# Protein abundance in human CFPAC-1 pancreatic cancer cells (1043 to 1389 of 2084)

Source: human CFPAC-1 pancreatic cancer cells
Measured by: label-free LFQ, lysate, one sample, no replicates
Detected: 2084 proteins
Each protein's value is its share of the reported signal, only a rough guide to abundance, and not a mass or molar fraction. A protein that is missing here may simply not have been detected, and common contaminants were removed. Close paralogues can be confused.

Rank	Symbol	Protein	Share (ppm)
1043	LMAN2	Vesicular integral-membrane protein VIP36	83
1044	CMBL	Carboxymethylenebutenolidase homolog	83
1045	VPS26A	Vacuolar protein sorting-associated protein 26A	83
1046	CSNK2A1/CSNK2A3	Casein kinase II subunit alpha	82
1047	ERP44	Endoplasmic reticulum resident protein 44	82
1048	ERLIN2	Erlin-2	82
1049	CYFIP1/CYFIP2	Cytoplasmic FMR1-interacting protein 1	82
1050	DYNLRB1/DYNLRB2	Dynein light chain roadblock-type 1	82
1051	SRM	Spermidine synthase	81
1052	CAMK2D	Calcium/calmodulin-dependent protein kinase type II subunit delta	81
1053	EIF3M	Eukaryotic translation initiation factor 3 subunit M	81
1054	ATXN10	Ataxin-10	81
1055	ATP5PF	ATP synthase peripheral stalk subunit F6, mitochondrial	81
1056	PSMB9	Proteasome subunit beta type-9	81
1057	TOMM34	Mitochondrial import receptor subunit TOM34	81
1058	NUP155	Nuclear pore complex protein Nup155	81
1059	PRMT1/PRMT8	Protein arginine N-methyltransferase 1	81
1060	SCFD1	Sec1 family domain-containing protein 1	81
1061	SRRM2	Serine/arginine repetitive matrix protein 2	80
1062	GMFB	Glia maturation factor beta	80
1063	DNAJC9	DnaJ homolog subfamily C member 9	80
1064	SUGT1	Protein SGT1 homolog	80
1065	GDA	Guanine deaminase	80
1066	ACP1	Low molecular weight phosphotyrosine protein phosphatase	80
1067	TCOF1	Treacle protein	80
1068	PPP1R12A/PPP1R12B	Protein phosphatase 1 regulatory subunit 12A	79
1069	LYPLA2	Acyl-protein thioesterase 2	79
1070	RBM47/RBM46	RNA-binding protein 47	79
1071	RASA1	Ras GTPase-activating protein 1	79
1072	EIF1AX/EIF1AY	Eukaryotic translation initiation factor 1A, X-chromosomal	78
1073	PABPC4/PABPC4L	Polyadenylate-binding protein 4	78
1074	HNRNPUL1	Heterogeneous nuclear ribonucleoprotein U-like protein 1	78
1075	DNAJA1	DnaJ homolog subfamily A member 1	78
1076	CAB39/CAB39L	Calcium-binding protein 39	77
1077	CKAP5	Cytoskeleton-associated protein 5	77
1078	DPY30	Protein dpy-30 homolog	77
1079	PGRMC1	Membrane-associated progesterone receptor component 1	77
1080	AIMP2	Aminoacyl tRNA synthase complex-interacting multifunctional protein 2	77
1081	LONP1	Lon protease homolog, mitochondrial	76
1082	PFDN4	Prefoldin subunit 4	76
1083	HSPH1	Heat shock protein 105 kDa	76
1084	FARSA	Phenylalanine--tRNA ligase alpha subunit	76
1085	PSPC1	Paraspeckle component 1	76
1086	SEC61B	Protein transport protein Sec61 subunit beta	76
1087	ECI1	Enoyl-CoA delta isomerase 1, mitochondrial	76
1088	SNX6	Sorting nexin-6	75
1089	MYO1E/MYO1F	Unconventional myosin-Ie	75
1090	ACSL4	Long-chain-fatty-acid--CoA ligase 4	75
1091	RALB	Ras-related protein Ral-B	75
1092	CNBP	CCHC-type zinc finger nucleic acid binding protein	75
1093	FKBP2	Peptidyl-prolyl cis-trans isomerase FKBP2	75
1094	ATP5MG/ATP5MGL	ATP synthase F(0) complex subunit g, mitochondrial	75
1095	SMC1A	Structural maintenance of chromosomes protein 1A	75
1096	CSDE1	Cold shock domain-containing protein E1	75
1097	GORASP2	Golgi reassembly-stacking protein 2	75
1098	API5	Apoptosis inhibitor 5	74
1099	DHCR7	7-dehydrocholesterol reductase	74
1100	GLS	Glutaminase kidney isoform, mitochondrial	74
1101	TGFBI	Transforming growth factor-beta-induced protein ig-h3	74
1102	ACOT9	Acyl-coenzyme A thioesterase 9, mitochondrial	74
1103	DECR1	2,4-dienoyl-CoA reductase [(3E)-enoyl-CoA-producing], mitochondrial	73
1104	COMT	Catechol O-methyltransferase	73
1105	FLOT1	Flotillin-1	73
1106	GRHPR	Glyoxylate reductase/hydroxypyruvate reductase	73
1107	SEC24C	Protein transport protein Sec24C	73
1108	VAPB	Vesicle-associated membrane protein-associated protein B/C	73
1109	TPD52	Tumor protein D52	72
1110	TOMM22	Mitochondrial import receptor subunit TOM22 homolog	72
1111	PDAP1	28 kDa heat- and acid-stable phosphoprotein	72
1112	MCM4/MCM8	DNA replication licensing factor MCM4	72
1113	CHCHD3	MICOS complex subunit MIC19	72
1114	TBL1XR1	F-box-like/WD repeat-containing protein TBL1XR1	72
1115	MBNL1	Muscleblind-like protein 1	71
1116	EPHX1	Epoxide hydrolase 1	71
1117	PFKL	ATP-dependent 6-phosphofructokinase, liver type	71
1118	STARD9	StAR-related lipid transfer protein 9	71
1119	SUCLG1	Succinate--CoA ligase [ADP/GDP-forming] subunit alpha, mitochondrial	71
1120	SYNGR2	Synaptogyrin-2	71
1121	DNAJB11	DnaJ homolog subfamily B member 11	71
1122	ADRM1	Proteasomal ubiquitin receptor ADRM1	71
1123	AKAP12	A-kinase anchor protein 12	71
1124	SKIC8	Superkiller complex protein 8	71
1125	SLIRP	SRA stem-loop-interacting RNA-binding protein, mitochondrial	71
1126	DAZAP1	DAZ-associated protein 1	71
1127	PPP1R14B/LIMK2	Protein phosphatase 1 regulatory subunit 14B	71
1128	MVD	Diphosphomevalonate decarboxylase	70
1129	PITPNB	Phosphatidylinositol transfer protein beta isoform	70
1130	PSMF1	Proteasome inhibitor PI31 subunit	70
1131	RANBP2/RGPD3/RGPD4/…	E3 SUMO-protein ligase RanBP2	70
1132	HDAC1	Histone deacetylase 1	70
1133	NIPSNAP1	Protein NipSnap homolog 1	70
1134	STRN3	Striatin-3	69
1135	FTSJ3	pre-rRNA 2'-O-ribose RNA methyltransferase FTSJ3	69
1136	CTBP2	C-terminal-binding protein 2	69
1137	PPP1R7	Protein phosphatase 1 regulatory subunit 7	69
1138	STAU1	Double-stranded RNA-binding protein Staufen homolog 1	68
1139	LRPAP1	Alpha-2-macroglobulin receptor-associated protein	68
1140	RPA1	Replication protein A 70 kDa DNA-binding subunit	68
1141	RSU1	Ras suppressor protein 1	68
1142	PCYT1A/PCYT1B	Choline-phosphate cytidylyltransferase A	67
1143	MAPK1	Mitogen-activated protein kinase 1	67
1144	HMGCS1/HMGCS2	Hydroxymethylglutaryl-CoA synthase, cytoplasmic	67
1145	CBX5	Chromobox protein homolog 5	67
1146	ESYT1	Extended synaptotagmin-1	67
1147	CYB5R3	NADH-cytochrome b5 reductase 3	67
1148	MMP7/MMP2	Matrilysin	67
1149	SFXN3	Sideroflexin-3	66
1150	PPP2R2A/PPP2R2B/PPP2R2C	Serine/threonine-protein phosphatase 2A 55 kDa regulatory subunit B alpha isoform	66
1151	MYO6	Unconventional myosin-VI	66
1152	GMDS	GDP-mannose 4,6 dehydratase	66
1153	RPL38	Large ribosomal subunit protein eL38	66
1154	MAT2B	Methionine adenosyltransferase 2 subunit beta	66
1155	IMUP	Immortalization up-regulated protein	66
1156	APLP2	Amyloid beta precursor like protein 2	66
1157	UCHL3	Ubiquitin carboxyl-terminal hydrolase isozyme L3	66
1158	TKFC	Triokinase/FMN cyclase	65
1159	DNAJC8	DnaJ homolog subfamily C member 8	65
1160	SSR4	Translocon-associated protein subunit delta	65
1161	CTSZ	Cathepsin Z	65
1162	LSM8	U6 snRNA-associated Sm-like protein LSm8	65
1163	CNN3	Calponin-3	65
1164	REEP5	Receptor expression-enhancing protein 5	65
1165	EGFR/ERBB2	Epidermal growth factor receptor	65
1166	NUCB1	Nucleobindin-1	64
1167	SNRPB2	U2 small nuclear ribonucleoprotein B''	64
1168	GGCT	Gamma-glutamylcyclotransferase	64
1169	AKR7A2	Aflatoxin B1 aldehyde reductase member 2	64
1170	PITRM1	Presequence protease, mitochondrial	64
1171	AHCYL1/AHCYL2	S-adenosylhomocysteine hydrolase-like protein 1	64
1172	DNPH1	5-hydroxymethyl-dUMP N-hydrolase	64
1173	SPCS3	Signal peptidase complex subunit 3	64
1174	PRKAR1A	cAMP-dependent protein kinase type I-alpha regulatory subunit	64
1175	UBQLN1	Ubiquilin-1	64
1176	GCSH	Glycine cleavage system H protein, mitochondrial	64
1177	AP1G1	AP-1 complex subunit gamma-1	64
1178	STAT3	Signal transducer and activator of transcription 3	64
1179	TOMM40	Mitochondrial import receptor subunit TOM40 homolog	64
1180	RPRD1B	Regulation of nuclear pre-mRNA domain-containing protein 1B	63
1181	GPS1	COP9 signalosome complex subunit 1	63
1182	TFAM	Transcription factor A, mitochondrial	63
1183	PFAS	Phosphoribosylformylglycinamidine synthase	63
1184	NEDD4	E3 ubiquitin-protein ligase NEDD4	63
1185	RBM4	RNA-binding protein 4	63
1186	ACSF2	Medium-chain acyl-CoA ligase ACSF2, mitochondrial	63
1187	IGF2BP1	Insulin-like growth factor 2 mRNA-binding protein 1	63
1188	PTPN11	Tyrosine-protein phosphatase non-receptor type 11	63
1189	SLC3A2	Amino acid transporter heavy chain SLC3A2	63
1190	CSTF2/CSTF2T	Cleavage stimulation factor subunit 2	63
1191	PHF5A	PHD finger-like domain-containing protein 5A	63
1192	ELOVL1	Very long chain fatty acid elongase 1	63
1193	COPS3	COP9 signalosome complex subunit 3	62
1194	MLKL	Mixed lineage kinase domain-like protein	62
1195	ATP5F1EP2/ATP5F1E	ATP synthase subunit epsilon-like protein, mitochondrial	62
1196	PEG10	Retrotransposon-derived protein PEG10	62
1197	DKC1	H/ACA ribonucleoprotein complex subunit DKC1	62
1198	BCCIP	BRCA2 and CDKN1A-interacting protein	62
1199	EIF4G2	Eukaryotic translation initiation factor 4 gamma 2	62
1200	LSM7	U6 snRNA-associated Sm-like protein LSm7	61
1201	SGPL1	Sphingosine-1-phosphate lyase 1	61
1202	BAG2	BAG family molecular chaperone regulator 2	61
1203	ARFIP1	Arfaptin-1	61
1204	COX7A2	Cytochrome c oxidase subunit 7A2, mitochondrial	61
1205	ATP5MF	ATP synthase F(0) complex subunit f, mitochondrial	61
1206	CPT1A	Carnitine O-palmitoyltransferase 1, liver isoform	61
1207	TIAL1	Nucleolysin TIAR	60
1208	MMP14/MMP24	Matrix metalloproteinase-14	60
1209	PML	Protein PML	60
1210	CELF1/CELF2	CUGBP Elav-like family member 1	60
1211	RCN1	Reticulocalbin-1	60
1212	KPNA6/KPNA5	Importin subunit alpha-7	60
1213	PPIF	Peptidyl-prolyl cis-trans isomerase F, mitochondrial	59
1214	MYO1C	Unconventional myosin-Ic	59
1215	EPB41L1	Band 4.1-like protein 1	59
1216	CUL4B	Cullin-4B	59
1217	LACTB2	Endoribonuclease LACTB2	59
1218	PRPS2	Ribose-phosphate pyrophosphokinase 2	59
1219	MELTF	Melanotransferrin	59
1220	GNG5	Guanine nucleotide-binding protein G(I)/G(S)/G(O) subunit gamma-5	59
1221	G3BP2	Ras GTPase-activating protein-binding protein 2	59
1222	PNPO	Pyridoxine-5'-phosphate oxidase	59
1223	HACD3	Very-long-chain (3R)-3-hydroxyacyl-CoA dehydratase 3	58
1224	TECR	Very-long-chain enoyl-CoA reductase	58
1225	FAF2	FAS-associated factor 2	58
1226	NUDT4	Diphosphoinositol polyphosphate phosphohydrolase 2	58
1227	GSTK1	Glutathione S-transferase kappa 1	58
1228	CGN	Cingulin	58
1229	UROD	Uroporphyrinogen decarboxylase	58
1230	TWF2/TLR9	Twinfilin-2	58
1231	PRRC1	Protein PRRC1	58
1232	HSBP1	Heat shock factor-binding protein 1	57
1233	BCLAF1	Bcl-2-associated transcription factor 1	57
1234	UBE2Z	Ubiquitin-conjugating enzyme E2 Z	57
1235	TICAM2/TMED7	TIR domain-containing adapter molecule 2	57
1236	EPB41L2	Band 4.1-like protein 2	57
1237	PGM2	Phosphopentomutase	57
1238	DNM2/DNM3	Dynamin-2	57
1239	ENOPH1	Enolase-phosphatase E1	57
1240	CPSF7	Cleavage and polyadenylation specificity factor subunit 7	56
1241	NAXE	NAD(P)H-hydrate epimerase	56
1242	NDUFA5	NADH dehydrogenase [ubiquinone] 1 alpha subcomplex subunit 5	56
1243	TIPRL	TIP41-like protein	56
1244	PPIL1	Peptidyl-prolyl cis-trans isomerase-like 1	56
1245	LMAN1	Protein ERGIC-53	56
1246	DENR	Density-regulated protein	56
1247	YAP1	Transcriptional coactivator YAP1	56
1248	PKP3	Plakophilin-3	56
1249	GNPDA1/GNPDA2	Glucosamine-6-phosphate deaminase 1	56
1250	NPLOC4	Nuclear protein localization protein 4 homolog	55
1251	CARHSP1	Calcium-regulated heat-stable protein 1	55
1252	MCM5	DNA replication licensing factor MCM5	55
1253	DRG1	Developmentally-regulated GTP-binding protein 1	55
1254	TNC	Tenascin	55
1255	PPIH	Peptidyl-prolyl cis-trans isomerase H	55
1256	PSMD10	26S proteasome non-ATPase regulatory subunit 10	55
1257	LPP	Lipoma-preferred partner	55
1258	SF3B4	Splicing factor 3B subunit 4	54
1259	BTF3L4	Transcription factor BTF3 homolog 4	54
1260	AK4	Adenylate kinase 4, mitochondrial	54
1261	ADI1	Acireductone dioxygenase	54
1262	HSPG2	Basement membrane-specific heparan sulfate proteoglycan core protein	54
1263	LAMP1	Lysosome-associated membrane glycoprotein 1	54
1264	SARG	Specifically androgen-regulated gene protein	54
1265	AIP	AH receptor-interacting protein	54
1266	EDF1	Endothelial differentiation-related factor 1	54
1267	PSME3	Proteasome activator complex subunit 3	54
1268	SRSF10/SRSF12	Serine/arginine-rich splicing factor 10	54
1269	ABHD14B	Putative protein-lysine deacylase ABHD14B	54
1270	GLRX5	Glutaredoxin-related protein 5, mitochondrial	54
1271	MIX23	Protein MIX23	54
1272	UBXN1	UBX domain-containing protein 1	53
1273	BSG	Basigin	53
1274	ZNRD2	Protein ZNRD2	53
1275	FAH	Fumarylacetoacetase	53
1276	SNRPA	U1 small nuclear ribonucleoprotein A	53
1277	NCKAP1	Nck-associated protein 1	53
1278	NAPA/NAPB	Alpha-soluble NSF attachment protein	53
1279	PGAM5	Serine/threonine-protein phosphatase PGAM5, mitochondrial	53
1280	TSPO	Translocator protein	53
1281	PTGR1	Prostaglandin reductase 1	53
1282	WDR77	Methylosome protein WDR77	52
1283	OPA1	Dynamin-like GTPase OPA1, mitochondrial	52
1284	UQCRFS1/UQCRFS1P1	Cytochrome b-c1 complex subunit Rieske, mitochondrial	52
1285	ISYNA1	Inositol-3-phosphate synthase 1	52
1286	LSM3	U6 snRNA-associated Sm-like protein LSm3	52
1287	DHRS9	Dehydrogenase/reductase SDR family member 9	52
1288	GATD3	Glutamine amidotransferase-like class 1 domain-containing protein 3, mitochondrial	52
1289	EIF4A2	Eukaryotic initiation factor 4A-II	52
1290	ARHGEF1	Rho guanine nucleotide exchange factor 1	52
1291	DNAJC3	DnaJ homolog subfamily C member 3	52
1292	EML2	Echinoderm microtubule-associated protein-like 2	52
1293	SEC61A1/SEC61A2	Protein transport protein Sec61 subunit alpha isoform 1	52
1294	PRKAG1/PRKAG2	5'-AMP-activated protein kinase subunit gamma-1	52
1295	SAP18	Histone deacetylase complex subunit SAP18	52
1296	MTCH2	Mitochondrial carrier homolog 2	52
1297	ISG15	Ubiquitin-like protein ISG15	52
1298	CD9	CD9 antigen	51
1299	GRK2/GRK3	Beta-adrenergic receptor kinase 1	51
1300	ADAR	Double-stranded RNA-specific adenosine deaminase	51
1301	OSBP/OSBP2	Oxysterol-binding protein 1	51
1302	SPINT2	Kunitz-type protease inhibitor 2	51
1303	HK2/HK3	Hexokinase-2	51
1304	SRRM1	Serine/arginine repetitive matrix protein 1	50
1305	DAD1	Dolichyl-diphosphooligosaccharide--protein glycosyltransferase subunit DAD1	50
1306	PRPF40A	Pre-mRNA-processing factor 40 homolog A	50
1307	PAPSS1	Bifunctional 3'-phosphoadenosine 5'-phosphosulfate synthase 1	50
1308	ATXN2L	Ataxin-2-like protein	50
1309	EBNA1BP2	Probable rRNA-processing protein EBP2	50
1310	ASL	Argininosuccinate lyase	50
1311	NUDCD2	NudC domain-containing protein 2	50
1312	PAIP1	Polyadenylate-binding protein-interacting protein 1	50
1313	ACTL6A/ACTL6B	Actin-like protein 6A	50
1314	GBP2	Guanylate-binding protein 2	50
1315	PDCD10	Programmed cell death protein 10	49
1316	EIF2AK2	Interferon-induced, double-stranded RNA-activated protein kinase	49
1317	CAPS	Calcyphosin	49
1318	SH3GL1/SH3GL2/SH3GL3	Endophilin-A2	49
1319	PPP5C	Serine/threonine-protein phosphatase 5	49
1320	BAG6	Large proline-rich protein BAG6	49
1321	ATL3	Atlastin-3	49
1322	KIF13B	Kinesin-like protein KIF13B	49
1323	PYCARD	Apoptosis-associated speck-like protein containing a CARD	49
1324	FRYL	Protein furry homolog-like	49
1325	ADAM10	Disintegrin and metalloproteinase domain-containing protein 10	49
1326	USP7	Ubiquitin carboxyl-terminal hydrolase 7	49
1327	BAIAP2	BAR/IMD domain-containing adapter protein 2	49
1328	MCCC2	Methylcrotonoyl-CoA carboxylase beta chain, mitochondrial	49
1329	ANXA6	Annexin A6	48
1330	TXNL1	Thioredoxin-like protein 1	48
1331	H1-0	Histone H1.0	48
1332	RAD50	DNA repair protein RAD50	48
1333	TMED2	Transmembrane emp24 domain-containing protein 2	48
1334	SLPI	Antileukoproteinase	48
1335	ARL1	ADP-ribosylation factor-like protein 1	48
1336	RBX1	E3 ubiquitin-protein ligase RBX1	48
1337	EHD2	EH domain-containing protein 2	48
1338	NPM3	Nucleoplasmin-3	48
1339	GIPC1/GIPC3	PDZ domain-containing protein GIPC1	47
1340	LZIC	Protein LZIC	47
1341	ACYP1	Acylphosphatase-1	47
1342	AGRN	Agrin	47
1343	SURF4	Surfeit locus protein 4	47
1344	GOLPH3	Golgi phosphoprotein 3	47
1345	DNAJC7	DnaJ homolog subfamily C member 7	47
1346	SDF4	45 kDa calcium-binding protein	47
1347	HCFC1/HCFC2	Host cell factor 1	47
1348	POR	NADPH--cytochrome P450 reductase	47
1349	PPME1	Protein phosphatase methylesterase 1	47
1350	TGFB2	Transforming growth factor beta-2 proprotein	47
1351	PGRMC2	Membrane-associated progesterone receptor component 2	47
1352	GNG12	Guanine nucleotide-binding protein G(I)/G(S)/G(O) subunit gamma-12	46
1353	DYNLL2	Dynein light chain 2, cytoplasmic	46
1354	CSNK2B	Casein kinase II subunit beta	46
1355	LSM2	U6 snRNA-associated Sm-like protein LSm2	46
1356	AP1M1	AP-1 complex subunit mu-1	46
1357	TAF15	TATA-binding protein-associated factor 2N	46
1358	F3	Tissue factor	46
1359	NOMO2/NOMO3	BOS complex subunit NOMO2	46
1360	DDX39A	ATP-dependent RNA helicase DDX39A	46
1361	MSMO1	Methylsterol monooxygenase 1	46
1362	TCERG1/CBLL1/TCERG1L	Transcription elongation regulator 1	46
1363	RTN3	Reticulon-3	46
1364	PPP3CA/PPP3CB/PPP3CC	Protein phosphatase 3 catalytic subunit alpha	45
1365	NUBP2	Cytosolic Fe-S cluster assembly factor NUBP2	45
1366	HEBP2	Heme-binding protein 2	45
1367	ABCF1	ATP-binding cassette sub-family F member 1	45
1368	ENO2	Gamma-enolase	45
1369	FDFT1	Squalene synthase	45
1370	LUC7L3	Luc7-like protein 3	45
1371	DDX19A/DDX19B/DDX25	ATP-dependent RNA helicase DDX19A	45
1372	ABHD10	Palmitoyl-protein thioesterase ABHD10, mitochondrial	45
1373	SRPRB	Signal recognition particle receptor subunit beta	45
1374	UBASH3B	Ubiquitin-associated and SH3 domain-containing protein B	45
1375	DUSP3	Dual specificity protein phosphatase 3	44
1376	PHPT1	14 kDa phosphohistidine phosphatase	44
1377	ABRACL	Costars family protein ABRACL	44
1378	CLINT1	Clathrin interactor 1	44
1379	PPP3R1	Calcineurin subunit B type 1	44
1380	SLC25A11	Mitochondrial 2-oxoglutarate/malate carrier protein	44
1381	POLR2H	DNA-directed RNA polymerases I, II, and III subunit RPABC3	44
1382	FAM120A/FAM120A2P	Constitutive coactivator of PPAR-gamma-like protein 1	44
1383	ATOX1	Copper transport protein ATOX1	44
1384	IST1	IST1 homolog	44
1385	CIAPIN1	Anamorsin	44
1386	TBL2	Transducin beta-like protein 2	44
1387	PSMB10	Proteasome subunit beta type-10	44
1388	SUMF2	Inactive C-alpha-formylglycine-generating enzyme 2	44
1389	PEA15	Astrocytic phosphoprotein PEA-15	44